**Bacillus subtilis comP – Sensor histidine kinase ComP [Q99027]**

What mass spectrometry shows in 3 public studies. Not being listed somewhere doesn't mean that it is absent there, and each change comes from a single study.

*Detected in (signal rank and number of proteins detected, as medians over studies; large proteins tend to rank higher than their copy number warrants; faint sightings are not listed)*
  cultured cells	rank 1300 of 2200 (1 study)
  pellicle biofilm	rank 1600 of 2500 (1 study)

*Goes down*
  3% ethanol (60 min) vs untreated, in Bacillus subtilis PY79 wild-type cells: 1.5× (n=3)
  3% ethanol (60 min) vs untreated, in stressosome deletion strain, in Bacillus subtilis PY79 cells with clean deletion of rsbRA-rsbS and all other stressosome components: 1.7× (n=3)
  60 min at 54 °C vs before heat shock, wild type, in Bacillus subtilis cultures grown in LB medium at 37 °C: 2.5× (n=3)